Title: Cardiolipin synthase (cls), Staphylococcus aureus

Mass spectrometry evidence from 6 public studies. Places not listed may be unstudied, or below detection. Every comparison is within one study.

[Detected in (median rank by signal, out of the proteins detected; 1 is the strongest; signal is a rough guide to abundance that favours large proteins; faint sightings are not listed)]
- cultured cells  #850 of 1500 (5 studies, 280 to 1200)

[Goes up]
- Staphylococcus aureus JE2 (MRSA) cultures grown on agar; growth on bovine serum vs growth on BHI: 3-fold (n=5)
- Staphylococcus aureus JE2 (MRSA) cultures grown on agar; growth in milk vs growth on BHI: 5.6-fold (n=5)
- Staphylococcus aureus JE2 (MRSA) cultures grown on agar; growth in milk vs growth on bovine serum: 1.9-fold (n=5)